Title: Homo sapiens RPS9 (Small ribosomal subunit protein uS4) (entries 1 to 266 of 1333)

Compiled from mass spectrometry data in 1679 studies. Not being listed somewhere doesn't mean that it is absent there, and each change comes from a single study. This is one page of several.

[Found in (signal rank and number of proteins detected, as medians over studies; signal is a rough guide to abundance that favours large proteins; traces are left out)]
- NCI-H660 cells  no. 21 of 9500 (1 study)
- pluripotent stem cells  no. 20 of 5600 (1 study)
- hESC-derived organoids  no. 23 of 7200 (1 study)
- rectal cancer  no. 24 of 4000 (1 study)
- cultured adipocytes  no. 32 of 6000 (1 study)
- CHP-212 cells  no. 20 of 1900 (1 study)
- HEK293A cells  no. 32 of 4400 (1 study)
- patient-derived tumoroids  no. 40 of 6600 (1 study)
- Purkinje cells  no. 29 of 3400 (1 study)
- limbal epithelial stem cells  no. 33 of 4100 (1 study)
- iPSC-derived cardiomyocyte differentiation culture  no. 35 of 4400 (1 study)
- OV81.2 cells  no. 46 of 7200 (1 study)
- NCI-H23 cells  no. 42 of 5400 (2 studies, 38 to 47)
- OV231 cells  no. 52 of 7200 (1 study)
- IMR-90 cells  no. 54 of 7500 (1 study)
- MEG-01 cells  no. 54 of 7300 (2 studies, 35 to 73)
- EGI-1 cells  no. 49 of 5800 (1 study)
- SK-MEL-147 cells  no. 58 of 8000 (1 study)
- iPSC-derived endothelial cells  no. 54 of 6700 (1 study)
- lymphoma cell lines  no. 64 of 9100 (1 study)
- BLM cells  no. 59 of 7700 (1 study)
- olfactory neuroepithelial cells  no. 38 of 2900 (1 study)
- trophectoderm-like cells  no. 66 of 8600 (1 study)
- DU145 cells  no. 56 of 6200 (2 studies, 32 to 80)
- kidney endothelial cells  no. 67 of 8500 (1 study)
- CD8+ CAR-T cells  no. 60 of 6400 (1 study)
- brain endothelial cells  no. 70 of 8500 (1 study)
- QBI-293 cells  no. 65 of 7000 (1 study)
- KM12SM cells  no. 64 of 6700 (1 study)
- gingival fibroblasts (Homo sapiens with Human alphaherpesvirus 1)  no. 57 of 5200 (1 study)
- A431 cells  no. 62 of 6200 (4 studies, 57 to 150)
- KM12C cells  no. 66 of 6800 (1 study)
- T-REx-293 cells  no. 68 of 7100 (2 studies, 52 to 83)
- blood outgrowth endothelial cells  no. 75 of 8300 (1 study)
- lung endothelial cells  no. 76 of 8500 (1 study)
- OECM-1 cells  no. 68 of 6700 (1 study)
- exocrine pancreas  no. 64 of 5800 (2 studies, 35 to 92)
- SCC61 cells  no. 48 of 3300 (1 study)
- endothelial colony forming cells  no. 78 of 8300 (1 study)
- Flp-In 293 cells  no. 75 of 7700 (1 study)
- ES-2 cells  no. 60 of 4800 (1 study)
- mobilized peripheral blood CD34+ cells  no. 79 of 8300 (1 study)
- PSN1 cells  no. 82 of 8900 (1 study)
- OVCAR-3 cells  no. 76 of 7300 (3 studies, 74 to 440)
- liver sinusoidal endothelial cells  no. 75 of 6800 (1 study)
- liver endothelial cells  no. 86 of 8400 (1 study)
- leukemic stem/progenitor cells  no. 83 of 7800 (1 study)
- ventricular zone  no. 48 of 2600 (1 study)
- colon cancer cells  no. 74 of 6100 (1 study)
- LS180 cells  no. 99 of 11000 (1 study)
- cardiac endothelial cells  no. 88 of 8400 (1 study)
- JSQ-3 cells  no. 55 of 3300 (1 study)
- pancreatic islets  no. 66 of 4700 (3 studies, 59 to 210)
- LPS141 cells  no. 79 of 6600 (1 study)
- H441 cells  no. 88 of 7600 (3 studies, 71 to 430)
- lung adenocarcinoma cells  no. 76 of 5600 (3 studies, 33 to 180)
- iPSC-derived dopaminergic neurons  no. 96 of 8800 (1 study)
- IGROV1 cells  no. 74 of 5200 (1 study)
- Ramos cells  no. 70 of 4500 (5 studies, 32 to 180)
- 293T cells (Homo sapiens with Severe acute respiratory syndrome coronavirus 2)  no. 91 of 7600 (1 study)
- ChiPS4 cells  no. 66 of 3900 (1 study)
- telencephalic organoids  no. 82 of 5900 (1 study)
- KM12 cells  no. 81 of 5500 (2 studies, 19 to 140)
- iPSC-derived cardiac cells  no. 91 of 6800 (1 study)
- RCC4 cells  no. 88 of 6300 (1 study)
- NIH:OVCAR-3 cells  no. 78 of 4900 (1 study)
- cholangiocytes  no. 97 of 7500 (1 study)
- Huh7 cells (Homo sapiens with MERS coronavirus)  no. 93 of 6900 (1 study)
- MV4-11 cells  no. 90 of 6300 (6 studies, 17 to 210)
- glioma stem cells  no. 95 of 7000 (3 studies, 18 to 170)
- tumor pericytes  no. 85 of 5600 (1 study)
- stem cell-derived cerebral organoids  no. 85 of 5600 (1 study)
- SK-MEL-28 cells  no. 96 of 7000 (2 studies, 74 to 120)
- microglia  no. 99 of 7200 (1 study)
- prostate cancer cells  no. 98 of 7100 (3 studies, 29 to 610)
- pericytes  no. 94 of 6500 (1 study)
- SW480 cells  no. 96 of 6500 (9 studies, middle half 67 to 190)
- pancreas  no. 61 of 2600 (7 studies, 36 to 190)
- air-liquid interface bronchial epithelial cultures (Homo sapiens with Rhinovirus C)  no. 53 of 1900 (1 study)
- brain microvascular endothelial cells  no. 85 of 4900 (5 studies, 60 to 150)
- SU.86.86 cells  no. 110 of 7900 (1 study)
- cortical plate  no. 63 of 2600 (1 study)
- HEK293 Flp-In cells  no. 110 of 8400 (1 study)
- HT-1080 cells  no. 89 of 5000 (5 studies, 58 to 170)
- SK-MEL-2 cells  no. 100 of 6600 (1 study)
- cultured cancer cells  no. 120 of 8300 (1 study)
- 1321N1 cells  no. 130 of 11000 (1 study)
- MelJuSo cells  no. 90 of 5000 (2 studies, 83 to 98)
- H1299 cells  no. 110 of 7300 (3 studies, 39 to 200)
- JeKo-1 cells  no. 97 of 5500 (1 study)
- induced hepatocytes  no. 100 of 5900 (1 study)
- HEL cells  no. 98 of 5500 (1 study)
- THP-1 cells (Homo sapiens with Semliki Forest virus)  no. 93 of 4900 (1 study)
- JHOC-5 cells  no. 110 of 6900 (2 studies, 73 to 150)
- NCI-H1975 cells  no. 98 of 5500 (2 studies, 77 to 120)
- induced pluripotent stem cells  no. 110 of 7000 (20 studies, middle half 51 to 220)
- WM239A cells  no. 110 of 7200 (1 study)
- HAP1 cells  no. 110 of 7000 (12 studies, middle half 73 to 160)
- MDA-MB-415 cells  no. 86 of 4000 (1 study)
- hematopoietic stem cells  no. 80 of 3500 (1 study)
- NCI-H2030 cells  no. 100 of 5600 (2 studies, 82 to 120)
- OVSAHO cells  no. 97 of 5000 (1 study)
- aortic endothelial cells  no. 110 of 6100 (2 studies, 67 to 150)
- brain organoids (Homo sapiens with Oropouche virus)  no. 100 of 5200 (1 study)
- COR-L24 cells  no. 130 of 8500 (1 study)
- A549 cells (Homo sapiens with Influenza A virus)  no. 130 of 8600 (3 studies, 67 to 160)
- 293T cells  no. 100 of 5400 (2 studies, 86 to 120)
- RKO cells  no. 100 of 5200 (9 studies, middle half 88 to 200)
- melanoma  no. 120 of 7300 (3 studies, 72 to 300)
- A2780 cells  no. 110 of 6100 (4 studies, 56 to 1100)
- A375 cells  no. 110 of 5600 (16 studies, middle half 58 to 160)
- colorectal adenoma  no. 100 of 5200 (2 studies, 94 to 110)
- HT-29 cells  no. 120 of 7100 (6 studies, 56 to 1200)
- H1792 cells  no. 78 of 2900 (1 study)
- skin organoid epidermis  no. 120 of 7100 (1 study)
- Huh7 cells (Homo sapiens with SARS coronavirus)  no. 120 of 6500 (1 study)
- SW620 cells  no. 100 of 5000 (6 studies, 49 to 540)
- neural stem cells  no. 130 of 8400 (2 studies, 68 to 200)
- CaOV3 cells  no. 100 of 5000 (1 study)
- SD-1 cells  no. 110 of 5700 (1 study)
- HMy2.C1R cells  no. 130 of 7700 (1 study)
- OCI cells  no. 81 of 2900 (1 study)
- HFF-1 cells (Homo sapiens with Human betaherpesvirus 5)  no. 110 of 5100 (1 study)
- KYSE-270 cells  no. 140 of 8300 (1 study)
- NCI-H292 cells  no. 70 of 2000 (1 study)
- H9 embryonic stem cells  no. 100 of 4600 (1 study)
- 143B cells  no. 100 of 4500 (1 study)
- embryo  no. 54 of 1200 (1 study)
- KURAMOCHI cells  no. 110 of 5100 (1 study)
- teratoma  no. 92 of 3400 (1 study)
- stem cell-derived islets  no. 110 of 4700 (1 study)
- AGS cells  no. 120 of 5300 (3 studies, 110 to 150)
- valve interstitial cells  no. 140 of 7600 (1 study)
- colon goblet cells  no. 130 of 6800 (1 study)
- iPSC-derived astrocytes (Homo sapiens with JC polyomavirus)  no. 140 of 7600 (1 study)
- OE19 cells  no. 91 of 3200 (1 study)
- SKOV3-IP1 cells  no. 130 of 6300 (1 study)
- PC-3 and PC-3M cells  no. 82 of 2600 (1 study)
- hepatic stellate cells  no. 130 of 6400 (1 study)
- AC16 cells  no. 130 of 6500 (2 studies, 64 to 200)
- imBMEP-A cells  no. 97 of 3500 (1 study)
- maternal-fetal contact region  no. 57 of 1200 (1 study)
- iPSC-derived astrocytes  no. 140 of 6800 (4 studies, 120 to 420)
- embryonic stem cells  no. 140 of 7100 (6 studies, 15 to 510)
- hCMEC/D3 cells  no. 120 of 5500 (2 studies, 71 to 180)
- LNCaP AI cells  no. 140 of 6700 (1 study)
- SH-SY5Y cells  no. 140 of 7100 (15 studies, middle half 84 to 290)
- SK-N-BE(2) cells  no. 140 of 6600 (2 studies, 100 to 170)
- astrocytes  no. 110 of 4000 (3 studies, 65 to 110)
- RD cells  no. 150 of 7700 (2 studies, 140 to 150)
- HMEC-1 cells  no. 98 of 3300 (1 study)
- NT2-D1 cells  no. 120 of 4800 (1 study)
- MD55A3 cells  no. 150 of 7700 (1 study)
- LN-18 cells  no. 81 of 2300 (1 study)
- SQ20B cells  no. 97 of 3200 (1 study)
- VCaP cells  no. 140 of 6300 (2 studies, 100 to 170)
- GAMG cells  no. 140 of 7000 (2 studies)
- ACH-3P cells  no. 88 of 2600 (1 study)
- PEO1 cells  no. 140 of 6300 (1 study)
- aortic smooth muscle cells  no. 130 of 5300 (1 study)
- CHLA-266 cells  no. 92 of 2700 (1 study)
- iPSC-derived midbrain progenitor cells  no. 140 of 6700 (1 study)
- kidney tubules  no. 120 of 5000 (1 study)
- SK-N-BE(2)-C cells  no. 120 of 4700 (1 study)
- lung microvascular endothelial cells  no. 120 of 4600 (1 study)
- astrocytes (Homo sapiens with Severe acute respiratory syndrome coronavirus 2)  no. 140 of 5600 (1 study)
- HD-MB03 cells  no. 120 of 4300 (2 studies, 80 to 160)
- LNCaP cells  no. 130 of 5000 (8 studies, middle half 62 to 170)
- OKF6/TERT1 cells  no. 120 of 4100 (1 study)
- K562 cells  no. 140 of 5900 (24 studies, middle half 100 to 280)
- PC-3 cells  no. 140 of 5800 (10 studies, middle half 110 to 180)
- LP-1 cells  no. 170 of 8100 (1 study)
- SK-HEP-1 cells  no. 110 of 3600 (1 study)
- BT40 cells  no. 130 of 4600 (1 study)
- U-87 MG cells  no. 130 of 5200 (4 studies, 56 to 220)
- B-ALL cells  no. 79 of 1800 (1 study)
- Burkitt lymphoma tumor  no. 130 of 4900 (1 study)
- SUM159PT cells  no. 140 of 5600 (6 studies, 40 to 470)
- gastric cancer cell lines  no. 160 of 7500 (1 study)
- double-positive cells  no. 140 of 5800 (1 study)
- MUTZ-3 cells  no. 120 of 4200 (1 study)
- neuroepithelial stem cells  no. 110 of 3200 (1 study)
- neural progenitor cells  no. 140 of 5700 (5 studies, 31 to 570)
- HEK293 cells  no. 140 of 5500 (52 studies, middle half 94 to 200)
- pelvis  no. 140 of 5400 (1 study)
- pelvis bone marrow  no. 140 of 5500 (1 study)
- PNT1A cells  no. 140 of 5300 (1 study)
- NCI-H1650 cells  no. 110 of 3300 (1 study)
- bone marrow mesenchymal stem cells  no. 120 of 4000 (3 studies, 83 to 150)
- HCT-15 cells  no. 150 of 5900 (2 studies, 38 to 260)
- HepG2 cells  no. 150 of 5700 (22 studies, middle half 80 to 260)
- activated CD4+ T cells  no. 120 of 3400 (1 study)
- U251 cells  no. 150 of 5400 (3 studies, 55 to 310)
- astrocytes (Homo sapiens with Human immunodeficiency virus 1 with Severe acute respiratory syndrome coronavirus 2)  no. 150 of 5600 (1 study)
- skin tumor  no. 120 of 3500 (2 studies, 44 to 190)
- pancreatic tumor epithelium  no. 110 of 3200 (1 study)
- Huh7 cells  no. 160 of 6500 (14 studies, middle half 120 to 210)
- BE(2)-C cells  no. 150 of 5400 (2 studies, 69 to 230)
- HBEC3-KT cells  no. 140 of 4600 (1 study)
- OPM-2 cells  no. 180 of 8100 (1 study)
- SK-N-BE(2) cells (Homo sapiens with Human alphaherpesvirus 3)  no. 150 of 5600 (1 study)
- HMC3 cells  no. 180 of 8100 (2 studies, 120 to 250)
- medulloblastoma tumor  no. 180 of 8300 (1 study)
- fibroblasts (Homo sapiens with human cytomegalovirus)  no. 160 of 6600 (1 study)
- A375R cells  no. 150 of 5600 (1 study)
- H4 neuroglioma cells  no. 120 of 3500 (1 study)
- LS174T cells  no. 140 of 4700 (2 studies, 120 to 160)
- Panc 10.05 cells  no. 150 of 5500 (1 study)
- T24 cells  no. 140 of 4400 (4 studies, 68 to 360)
- HFF-1 cells  no. 140 of 4700 (4 studies, 51 to 220)
- C1R cells  no. 100 of 2200 (1 study)
- HEK293T cells  no. 150 of 5100 (48 studies, middle half 78 to 300)
- BT-549 cells  no. 160 of 5900 (4 studies, 120 to 570)
- differentiated neural progenitor cells  no. 160 of 5900 (1 study)
- BJ-5ta cells  no. 170 of 6400 (1 study)
- HUVEC  no. 170 of 6000 (7 studies, 40 to 210)
- SW1463 cells  no. 200 of 8600 (1 study)
- jejunal enteroids  no. 180 of 6700 (1 study)
- trophectoderm stem cells  no. 120 of 3000 (1 study)
- HPNE cells  no. 110 of 2600 (2 studies, 84 to 140)
- MIA PaCa-2 cells  no. 160 of 5200 (12 studies, middle half 120 to 190)
- giant cell tumor of bone cells  no. 180 of 7000 (1 study)
- A549-ACE2 cells (Homo sapiens with Severe acute respiratory syndrome-related coronavirus)  no. 170 of 5700 (1 study)
- MOLM-13 cells  no. 150 of 4800 (4 studies, 81 to 180)
- bone marrow  no. 140 of 3800 (2 studies, 130 to 140)
- placenta barrier model  no. 190 of 7000 (1 study)
- SaOS-2 cells  no. 160 of 5400 (2 studies, 120 to 200)
- EOL-1 cells  no. 170 of 5900 (1 study)
- vertebra bone marrow  no. 170 of 5400 (1 study)
- 2102Ep cells  no. 130 of 3200 (1 study)
- OCI-AML2 cells  no. 160 of 5200 (2 studies, 130 to 200)
- MCF10A cells  no. 130 of 3400 (11 studies, middle half 97 to 200)
- pericytes (Homo sapiens with Human immunodeficiency virus 1 with Severe acute respiratory syndrome coronavirus 2)  no. 180 of 6500 (1 study)
- SEM cells  no. 210 of 8100 (1 study)
- Jurkat cells  no. 170 of 5600 (19 studies, middle half 100 to 260)
- LS1034 cells  no. 200 of 7900 (1 study)
- DAOY cells  no. 180 of 5900 (2 studies, 89 to 270)
- ovarian tumor  no. 200 of 7300 (3 studies, 160 to 220)
- cardiac microtissue  no. 130 of 3300 (1 study)
- SCC-25 cells  no. 130 of 3300 (1 study)
- KM12L4a cells  no. 170 of 5600 (1 study)
- TT cells  no. 210 of 8100 (1 study)
- OMM2.3 cells  no. 130 of 3300 (1 study)
- MM6 cells  no. 180 of 5900 (1 study)
- fibroblasts  no. 180 of 5700 (6 studies, 59 to 390)
- PL45 cells  no. 120 of 2500 (1 study)
- naive T cells  no. 170 of 5400 (1 study)
- ReN-derived astrocytes  no. 110 of 2300 (1 study)
- iPSC-derived neurons  no. 190 of 6800 (6 studies, 57 to 2100)
- KG-1 cells  no. 180 of 6000 (1 study)
- oral squamous cell carcinoma  no. 160 of 4600 (1 study)
- NCI-H838 cells  no. 130 of 3100 (1 study)
- bone marrow reticulocytes  no. 99 of 1700 (1 study)
- 22Rv1 cells  no. 170 of 5100 (9 studies, middle half 86 to 240)
- enteroids  no. 190 of 6300 (1 study)
- CD4+ CAR-T cells  no. 170 of 5100 (1 study)
- HEL92.1.7 cells  no. 180 of 5800 (1 study)
- SKM-1 cells  no. 180 of 6000 (1 study)
- vertebra  no. 180 of 5700 (1 study)
- DLD-1 cells  no. 150 of 3800 (9 studies, middle half 140 to 170)
- MOLT-16 cells  no. 140 of 3400 (1 study)
- A549 cells  no. 190 of 6200 (31 studies, middle half 98 to 250)
- SET-2 cells  no. 190 of 5900 (1 study)
- intermediate monocytes  no. 160 of 4100 (1 study)
- skull  no. 160 of 4200 (2 studies, 140 to 180)
- HCT116 cells  no. 170 of 5100 (34 studies, middle half 130 to 300)